== A0A287NA61 (Semialdhyde_dh domain-containing protein), Hordeum vulgare ==

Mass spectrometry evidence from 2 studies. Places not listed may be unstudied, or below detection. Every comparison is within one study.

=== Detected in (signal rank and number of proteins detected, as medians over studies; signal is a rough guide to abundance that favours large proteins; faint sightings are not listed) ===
root | #520 of 1900 (1 study)
shoot | #740 of 1800 (1 study)
root tip | #1200 of 3900 (1 study)

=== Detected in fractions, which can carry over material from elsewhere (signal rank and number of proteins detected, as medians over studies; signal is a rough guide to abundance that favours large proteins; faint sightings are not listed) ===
root tip, chromosomes | #940 of 3400 (1 study)
root tip, chromosome-depleted fraction | #1200 of 4200 (1 study)